orf19.12424 – FAR1 domain-containing protein, Candida albicans [A0A1D8PFM7]

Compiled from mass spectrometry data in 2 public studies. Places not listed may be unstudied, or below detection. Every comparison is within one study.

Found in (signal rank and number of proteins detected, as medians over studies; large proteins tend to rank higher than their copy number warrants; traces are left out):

- cultured cells	rank 540 of 3300 (1 study)
- bone marrow-derived macrophages (Mus musculus with Candida albicans)	rank 5000 of 9300 (1 study)

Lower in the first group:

- Lee medium vs YNB minimal medium [Candida albicans SC5314 cells]: 3.9x (n=4)